## Bos taurus NEU1 (Sialidase-1) [A6BMK7]

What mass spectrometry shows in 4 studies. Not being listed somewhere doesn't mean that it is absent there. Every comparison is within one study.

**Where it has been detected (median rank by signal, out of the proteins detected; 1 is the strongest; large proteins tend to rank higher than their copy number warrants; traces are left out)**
- granulosa cells — no. 1700 of 4100 (1 study)
- cumulus cells — no. 1300 of 2100 (1 study)
- soft palate epithelial cells (Bos taurus with Foot-and-mouth disease virus) — no. 1500 of 2400 (1 study)

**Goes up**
- blastocyst vs 8-12 cell stage [pools of 4 in vivo-developed embryos from Holstein donor cows]: 5.2x (n=4)